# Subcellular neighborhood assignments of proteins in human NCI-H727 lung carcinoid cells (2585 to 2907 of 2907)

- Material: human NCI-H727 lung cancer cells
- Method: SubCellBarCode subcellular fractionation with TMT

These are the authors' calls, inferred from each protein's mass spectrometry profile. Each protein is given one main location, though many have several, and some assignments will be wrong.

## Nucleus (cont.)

| Gene | Protein | Note |
| --- | --- | --- |
| TRIM28 | Transcription intermediary factor 1-beta |  |
| TRIM33 | E3 ubiquitin-protein ligase TRIM33 |  |
| TRIM56 | E3 ubiquitin-protein ligase TRIM56 | UniProt's location: cytoplasm |
| TRIR | Telomerase RNA component interacting RNase |  |
| TRMT1 | tRNA (guanine(26)-N(2))-dimethyltransferase |  |
| TRMT10C | tRNA methyltransferase 10 homolog C | UniProt's location: mitochondrion |
| TRMT1L | tRNA (guanine(27)-N(2))-dimethyltransferase |  |
| TRMT2A | tRNA (uracil-5-)-methyltransferase homolog A | UniProt's location: cytoplasm and cytosol |
| TRMT6 | tRNA (adenine(58)-N(1))-methyltransferase non-catalytic subunit TRM6 |  |
| TRMT61A | tRNA (adenine(58)-N(1))-methyltransferase catalytic subunit TRMT61A |  |
| TRMT61B | tRNA (adenine(58)-N(1))-methyltransferase, mitochondrial | UniProt's location: mitochondrion |
| TRNAU1AP | tRNA selenocysteine 1-associated protein 1 |  |
| TRPC4 | Short transient receptor potential channel 4 | UniProt's location: cell membrane |
| TRPS1 | Zinc finger transcription factor Trps1 |  |
| TRRAP | Transformation/transcription domain-associated protein |  |
| TSEN2 | tRNA-splicing endonuclease subunit Sen2 |  |
| TSEN34 | tRNA-splicing endonuclease subunit Sen34 |  |
| TSEN54 | tRNA-splicing endonuclease subunit Sen54 |  |
| TSFM | Elongation factor Ts, mitochondrial | UniProt's location: mitochondrion |
| TSHZ1 | Teashirt homolog 1 |  |
| TSHZ3 | Teashirt homolog 3 |  |
| TSNARE1 | t-SNARE domain-containing protein 1 | UniProt's location: membrane |
| TSPYL1 | Testis-specific Y-encoded-like protein 1 |  |
| TSPYL2 | Testis-specific Y-encoded-like protein 2 |  |
| TSPYL5 | Testis-specific Y-encoded-like protein 5 |  |
| TSR1 | Pre-rRNA-processing protein TSR1 homolog |  |
| TSSC4 | U5 small nuclear ribonucleoprotein TSSC4 |  |
| TST | Thiosulfate sulfurtransferase | UniProt's location: mitochondrion |
| TTC14 | Tetratricopeptide repeat protein 14 |  |
| TTC33 | Tetratricopeptide repeat protein 33 |  |
| TTF1 | Transcription termination factor 1 |  |
| TTLL7 | Tubulin polyglutamylase TTLL7 | UniProt's location: cell projection and cilium |
| TTR | Transthyretin | UniProt's location: secreted and cytoplasm |
| TUSC1 | Tumor suppressor candidate gene 1 protein |  |
| TUT1 | Speckle targeted PIP5K1A-regulated poly(A) polymerase |  |
| TWSG1 | Twisted gastrulation protein homolog 1 | UniProt's location: secreted |
| TXN2 | Thioredoxin, mitochondrial | UniProt's location: mitochondrion |
| TXNDC12 | Thioredoxin domain-containing protein 12 | UniProt's location: endoplasmic reticulum |
| TXNDC5 | Thioredoxin domain-containing protein 5 | UniProt's location: endoplasmic reticulum |
| TXNL4A | Thioredoxin-like protein 4A |  |
| TXNRD2 | Thioredoxin reductase 2, mitochondrial | UniProt's location: mitochondrion |
| U2AF2 | Splicing factor U2AF 65 kDa subunit |  |
| U2SURP | U2 snRNP-associated SURP motif-containing protein |  |
| UBN1 | Ubinuclein-1 |  |
| UBN2 | Ubinuclein-2 |  |
| UBR5 | E3 ubiquitin-protein ligase UBR5 |  |
| UBTF | Nucleolar transcription factor 1 |  |
| UBXN7 | UBX domain-containing protein 7 |  |
| UGGT1 | UDP-glucose:glycoprotein glucosyltransferase 1 | UniProt's location: endoplasmic reticulum |
| UHRF1 | E3 ubiquitin-protein ligase UHRF1 |  |
| UHRF2 | E3 ubiquitin-protein ligase UHRF2 |  |
| UIMC1 | BRCA1-A complex subunit RAP80 |  |
| UPF3A | Regulator of nonsense transcripts 3A |  |
| URB1 | Nucleolar pre-ribosomal-associated protein 1 |  |
| URB2 | Unhealthy ribosome biogenesis protein 2 homolog |  |
| USF2 | Upstream stimulatory factor 2 |  |
| USP1 | Ubiquitin carboxyl-terminal hydrolase 1 |  |
| USP3 | Ubiquitin carboxyl-terminal hydrolase 3 |  |
| USP36 | Ubiquitin carboxyl-terminal hydrolase 36 |  |
| USP39 | Ubiquitin carboxyl-terminal hydrolase 39 |  |
| USP48 | Ubiquitin carboxyl-terminal hydrolase 48 |  |
| USP7 | Ubiquitin carboxyl-terminal hydrolase 7 |  |
| UTP11 | Probable U3 small nucleolar RNA-associated protein 11 |  |
| UTP14A | U3 small nucleolar RNA-associated protein 14 homolog A |  |
| UTP14C | U3 small nucleolar RNA-associated protein 14 homolog C |  |
| UTP15 | U3 small nucleolar RNA-associated protein 15 homolog |  |
| UTP18 | U3 small nucleolar RNA-associated protein 18 homolog |  |
| UTP20 | Small subunit processome component 20 homolog |  |
| UTP23 | rRNA-processing protein UTP23 homolog |  |
| UTP3 | Something about silencing protein 10 |  |
| UTP4 | U3 small nucleolar RNA-associated protein 4 homolog |  |
| UTP6 | U3 small nucleolar RNA-associated protein 6 homolog |  |
| UTS2 | Urotensin-2 | UniProt's location: secreted |
| VCAN | Versican core protein | UniProt's location: secreted and extracellular space |
| VGF | Neurosecretory protein VGF | UniProt's location: secreted and cytoplasmic vesicle |
| VRK1 | Serine/threonine-protein kinase VRK1 |  |
| VSTM2L | V-set and transmembrane domain-containing protein 2-like protein |  |
| VWA1 | von Willebrand factor A domain-containing protein 1 | UniProt's location: secreted and extracellular space |
| WAC | WW domain-containing adapter protein with coiled-coil |  |
| WAPL | Wings apart-like protein homolog |  |
| WARS2 | Tryptophan--tRNA ligase, mitochondrial | UniProt's location: mitochondrion |
| WBP11 | WW domain-binding protein 11 |  |
| WBP4 | WW domain-binding protein 4 |  |
| WDHD1 | WD repeat and HMG-box DNA-binding protein 1 |  |
| WDR18 | WD repeat-containing protein 18 |  |
| WDR25 | WD repeat-containing protein 25 |  |
| WDR3 | WD repeat-containing protein 3 |  |
| WDR33 | pre-mRNA 3' end processing protein WDR33 |  |
| WDR36 | WD repeat-containing protein 36 |  |
| WDR43 | WD repeat-containing protein 43 |  |
| WDR46 | WD repeat-containing protein 46 |  |
| WDR5 | WD repeat-containing protein 5 |  |
| WDR70 | WD repeat-containing protein 70 |  |
| WDR74 | WD repeat-containing protein 74 |  |
| WDR75 | WD repeat-containing protein 75 |  |
| WDR82 | WD repeat-containing protein 82 |  |
| WDR89 | WD repeat-containing protein 89 |  |
| WTAP | Pre-mRNA-splicing regulator WTAP |  |
| XAB2 | Pre-mRNA-splicing factor SYF1 |  |
| XPC | DNA repair protein complementing XP-C cells |  |
| XPNPEP3 | Xaa-Pro aminopeptidase 3 | UniProt's location: mitochondrion and cytoplasm |
| XRCC1 | DNA repair protein XRCC1 |  |
| XRCC4 | DNA repair protein XRCC4 |  |
| XRCC5 | X-ray repair cross-complementing protein 5 |  |
| XRCC6 | X-ray repair cross-complementing protein 6 |  |
| XRN2 | 5'-3' exoribonuclease 2 |  |
| YAF2 | YY1-associated factor 2 |  |
| YLPM1 | YLP motif-containing protein 1 |  |
| YTHDC1 | YTH domain-containing protein 1 |  |
| YY1 | Transcriptional repressor protein YY1 |  |
| YY1AP1 | YY1-associated protein 1 |  |
| ZBED1 | E3 SUMO-protein ligase ZBED1 |  |
| ZBED6 | Zinc finger BED domain-containing protein 6 |  |
| ZBTB11 | Zinc finger and BTB domain-containing protein 11 |  |
| ZBTB14 | Zinc finger and BTB domain-containing protein 14 |  |
| ZBTB2 | Zinc finger and BTB domain-containing protein 2 |  |
| ZBTB20 | Zinc finger and BTB domain-containing protein 20 |  |
| ZBTB21 | Zinc finger and BTB domain-containing protein 21 |  |
| ZBTB24 | Zinc finger and BTB domain-containing protein 24 |  |
| ZBTB33 | Transcriptional regulator Kaiso |  |
| ZBTB38 | Zinc finger and BTB domain-containing protein 38 |  |
| ZBTB41 | Zinc finger and BTB domain-containing protein 41 |  |
| ZBTB43 | Zinc finger and BTB domain-containing protein 43 |  |
| ZBTB44 | Zinc finger and BTB domain-containing protein 44 |  |
| ZBTB46 | Zinc finger and BTB domain-containing protein 46 |  |
| ZBTB5 | Zinc finger and BTB domain-containing protein 5 |  |
| ZBTB8A | Zinc finger and BTB domain-containing protein 8A |  |
| ZBTB9 | Zinc finger and BTB domain-containing protein 9 |  |
| ZC3H10 | Zinc finger CCCH domain-containing protein 10 |  |
| ZC3H14 | Zinc finger CCCH domain-containing protein 14 |  |
| ZC3H4 | Zinc finger CCCH domain-containing protein 4 |  |
| ZC3H6 | Zinc finger CCCH domain-containing protein 6 |  |
| ZCCHC10 | Zinc finger CCHC domain-containing protein 10 |  |
| ZCCHC17 | Zinc finger CCHC domain-containing protein 17 |  |
| ZCCHC4 | rRNA N(6)-adenosine-methyltransferase ZCCHC4 |  |
| ZCCHC7 | Zinc finger CCHC domain-containing protein 7 |  |
| ZCCHC8 | Zinc finger CCHC domain-containing protein 8 |  |
| ZCRB1 | Zinc finger CCHC-type and RNA-binding motif-containing protein 1 |  |
| ZEB1 | Zinc finger E-box-binding homeobox 1 |  |
| ZFAND3 | AN1-type zinc finger protein 3 |  |
| ZFAT | Zinc finger protein ZFAT |  |
| ZFC3H1 | Zinc finger C3H1 domain-containing protein |  |
| ZFHX3 | Zinc finger homeobox protein 3 |  |
| ZFP3 | Zinc finger protein 3 homolog |  |
| ZFP30 | Zinc finger protein 30 homolog |  |
| ZFP62 | Zinc finger protein 62 homolog |  |
| ZFP64 | Zinc finger protein 64 |  |
| ZFP82 | Zinc finger protein 82 homolog |  |
| ZFP90 | Zinc finger protein 90 homolog |  |
| ZFP91 | E3 ubiquitin-protein ligase ZFP91 |  |
| ZFR | Zinc finger RNA-binding protein |  |
| ZG16B | Pancreatic adenocarcinoma up-regulated factor | UniProt's location: secreted and cytoplasm |
| ZHX1 | Zinc fingers and homeoboxes protein 1 |  |
| ZHX2 | Zinc fingers and homeoboxes protein 2 |  |
| ZHX3 | Zinc fingers and homeoboxes protein 3 |  |
| ZKSCAN2 | Zinc finger protein with KRAB and SCAN domains 2 |  |
| ZKSCAN3 | Zinc finger protein with KRAB and SCAN domains 3 |  |
| ZKSCAN4 | Zinc finger protein with KRAB and SCAN domains 4 |  |
| ZMAT2 | Zinc finger matrin-type protein 2 |  |
| ZMAT3 | Zinc finger matrin-type protein 3 |  |
| ZMAT4 | Zinc finger matrin-type protein 4 |  |
| ZMAT5 | Zinc finger matrin-type protein 5 |  |
| ZMIZ2 | Zinc finger MIZ domain-containing protein 2 |  |
| ZMYM2 | Zinc finger MYM-type protein 2 |  |
| ZMYM4 | Zinc finger MYM-type protein 4 |  |
| ZMYND11 | Zinc finger MYND domain-containing protein 11 |  |
| ZMYND8 | MYND-type zinc finger-containing chromatin reader ZMYND8 |  |
| ZNF100 | Zinc finger protein 100 |  |
| ZNF101 | Zinc finger protein 101 |  |
| ZNF12 | Zinc finger protein 12 |  |
| ZNF121 | Zinc finger protein 121 |  |
| ZNF124 | Zinc finger protein 124 |  |
| ZNF131 | Zinc finger protein 131 |  |
| ZNF134 | Zinc finger protein 134 |  |
| ZNF136 | Zinc finger protein 136 |  |
| ZNF14 | Zinc finger protein 14 |  |
| ZNF142 | Zinc finger protein 142 |  |
| ZNF143 | Zinc finger protein 143 |  |
| ZNF169 | Zinc finger protein 169 |  |
| ZNF174 | Zinc finger protein 174 |  |
| ZNF184 | Zinc finger protein 184 |  |
| ZNF185 | Zinc finger protein 185 | UniProt's location: cytoplasm and cytoskeleton |
| ZNF189 | Zinc finger protein 189 |  |
| ZNF195 | Zinc finger protein 195 |  |
| ZNF197 | Zinc finger protein 197 |  |
| ZNF202 | Zinc finger protein 202 |  |
| ZNF205 | Transcriptional repressor RHIT |  |
| ZNF207 | BUB3-interacting and GLEBS motif-containing protein ZNF207 |  |
| ZNF211 | Zinc finger protein 211 |  |
| ZNF217 | Zinc finger protein 217 |  |
| ZNF235 | Zinc finger protein 235 |  |
| ZNF24 | Zinc finger protein 24 |  |
| ZNF250 | Zinc finger protein 250 |  |
| ZNF254 | Zinc finger protein 254 |  |
| ZNF264 | Zinc finger protein 264 |  |
| ZNF267 | Zinc finger protein 267 |  |
| ZNF274 | Neurotrophin receptor-interacting factor homolog |  |
| ZNF275 | Zinc finger protein 275 |  |
| ZNF276 | Zinc finger protein 276 |  |
| ZNF280D | Zinc finger protein 280D |  |
| ZNF292 | Zinc finger protein 292 |  |
| ZNF3 | Zinc finger protein 3 |  |
| ZNF316 | Zinc finger protein 316 |  |
| ZNF317 | Zinc finger protein 317 |  |
| ZNF318 | Zinc finger protein 318 |  |
| ZNF324 | Zinc finger protein 324A |  |
| ZNF326 | DBIRD complex subunit ZNF326 |  |
| ZNF329 | Zinc finger protein 329 |  |
| ZNF331 | Zinc finger protein 331 |  |
| ZNF335 | Zinc finger protein 335 |  |
| ZNF337 | Zinc finger protein 337 |  |
| ZNF341 | Zinc finger protein 341 |  |
| ZNF346 | Zinc finger protein 346 |  |
| ZNF350 | Zinc finger protein 350 |  |
| ZNF354A | Zinc finger protein 354A |  |
| ZNF354B | Zinc finger protein 354B |  |
| ZNF362 | Zinc finger protein 362 |  |
| ZNF367 | Zinc finger protein 367 |  |
| ZNF397 | Zinc finger protein 397 |  |
| ZNF407 | Zinc finger protein 407 |  |
| ZNF408 | Zinc finger protein 408 |  |
| ZNF410 | Zinc finger protein 410 |  |
| ZNF414 | Zinc finger protein 414 |  |
| ZNF440 | Zinc finger protein 440 |  |
| ZNF444 | Zinc finger protein 444 |  |
| ZNF45 | Zinc finger protein 45 |  |
| ZNF460 | Zinc finger protein 460 |  |
| ZNF462 | Zinc finger protein 462 |  |
| ZNF468 | Zinc finger protein 468 |  |
| ZNF48 | Zinc finger protein 48 |  |
| ZNF480 | Zinc finger protein 480 |  |
| ZNF483 | Zinc finger protein 483 |  |
| ZNF484 | Zinc finger protein 484 |  |
| ZNF485 | Zinc finger protein 485 |  |
| ZNF486 | Zinc finger protein 486 |  |
| ZNF490 | Zinc finger protein 490 |  |
| ZNF510 | Zinc finger protein 510 |  |
| ZNF512 | Zinc finger protein 512 |  |
| ZNF512B | Zinc finger protein 512B |  |
| ZNF516 | Zinc finger protein 516 |  |
| ZNF518A | Zinc finger protein 518A |  |
| ZNF518B | Zinc finger protein 518B |  |
| ZNF521 | Zinc finger protein 521 |  |
| ZNF524 | Zinc finger protein 524 |  |
| ZNF529 | Zinc finger protein 529 |  |
| ZNF551 | Zinc finger protein 551 |  |
| ZNF557 | Zinc finger protein 557 |  |
| ZNF561 | Zinc finger protein 561 |  |
| ZNF562 | Zinc finger protein 562 |  |
| ZNF564 | Zinc finger protein 564 |  |
| ZNF567 | Zinc finger protein 567 |  |
| ZNF573 | Zinc finger protein 573 |  |
| ZNF574 | Zinc finger protein 574 |  |
| ZNF579 | Zinc finger protein 579 |  |
| ZNF592 | Zinc finger protein 592 |  |
| ZNF593 | Zinc finger protein 593 |  |
| ZNF608 | Zinc finger protein 608 |  |
| ZNF609 | Zinc finger protein 609 |  |
| ZNF611 | Zinc finger protein 611 |  |
| ZNF616 | Zinc finger protein 616 |  |
| ZNF618 | Zinc finger protein 618 |  |
| ZNF622 | Cytoplasmic 60S subunit biogenesis factor ZNF622 |  |
| ZNF624 | Zinc finger protein 624 |  |
| ZNF628 | Zinc finger protein 628 |  |
| ZNF629 | Zinc finger protein 629 |  |
| ZNF638 | Zinc finger protein 638 |  |
| ZNF639 | Zinc finger protein 639 |  |
| ZNF646 | Zinc finger protein 646 |  |
| ZNF652 | Zinc finger protein 652 |  |
| ZNF653 | Zinc finger protein 653 |  |
| ZNF654 | Zinc finger protein 654 |  |
| ZNF655 | Zinc finger protein 655 |  |
| ZNF668 | Zinc finger protein 668 |  |
| ZNF669 | Zinc finger protein 669 |  |
| ZNF670 | Zinc finger protein 670 |  |
| ZNF675 | Zinc finger protein 675 |  |
| ZNF687 | Zinc finger protein 687 |  |
| ZNF688 | Zinc finger protein 688 |  |
| ZNF689 | Transcriptional regulator SEHBP |  |
| ZNF714 | Zinc finger protein 714 |  |
| ZNF737 | Zinc finger protein 737 |  |
| ZNF740 | Zinc finger protein 740 |  |
| ZNF746 | Zinc finger protein 746 |  |
| ZNF749 | Zinc finger protein 749 |  |
| ZNF75A | Zinc finger protein 75A |  |
| ZNF761 | Zinc finger protein 761 |  |
| ZNF768 | Zinc finger protein 768 |  |
| ZNF770 | Zinc finger protein 770 |  |
| ZNF771 | Zinc finger protein 771 |  |
| ZNF772 | Zinc finger protein 772 |  |
| ZNF773 | Zinc finger protein 773 |  |
| ZNF776 | Zinc finger protein 776 |  |
| ZNF777 | Zinc finger protein 777 |  |
| ZNF787 | Zinc finger protein 787 |  |
| ZNF799 | Zinc finger protein 799 |  |
| ZNF8 | Zinc finger protein 8 |  |
| ZNF800 | Zinc finger protein 800 |  |
| ZNF813 | Zinc finger protein 813 |  |
| ZNF816 | Zinc finger protein 816 |  |
| ZNF827 | Zinc finger protein 827 |  |
| ZNF829 | Zinc finger protein 829 |  |
| ZNF830 | Zinc finger protein 830 |  |
| ZNF836 | Zinc finger protein 836 |  |
| ZNF839 | Zinc finger protein 839 |  |
| ZNF84 | Zinc finger protein 84 |  |
| ZNF850 | Zinc finger protein 850 |  |
| ZNF865 | Zinc finger protein 865 |  |
| ZNF90 | Zinc finger protein 90 |  |
| ZNF91 | Zinc finger protein 91 |  |
| ZNF92 | Zinc finger protein 92 |  |
| ZNHIT6 | Box C/D snoRNA protein 1 |  |
| ZRANB2 | Zinc finger Ran-binding domain-containing protein 2 |  |
| ZRSR2 | U2 small nuclear ribonucleoprotein auxiliary factor 35 kDa subunit-related protein 2 |  |
| ZSCAN16 | Zinc finger and SCAN domain-containing protein 16 |  |
| ZSCAN18 | Zinc finger and SCAN domain-containing protein 18 |  |
| ZSCAN21 | Zinc finger and SCAN domain-containing protein 21 |  |
| ZSCAN25 | Zinc finger and SCAN domain-containing protein 25 |  |
| ZSCAN26 | Zinc finger and SCAN domain-containing protein 26 |  |
| ZSCAN29 | Zinc finger and SCAN domain-containing protein 29 |  |
| ZSCAN30 | Zinc finger and SCAN domain-containing protein 30 |  |
| ZSWIM9 | Uncharacterized protein ZSWIM9 |  |
| ZXDC | Zinc finger protein ZXDC |  |
| ZZZ3 | ZZ-type zinc finger-containing protein 3 |  |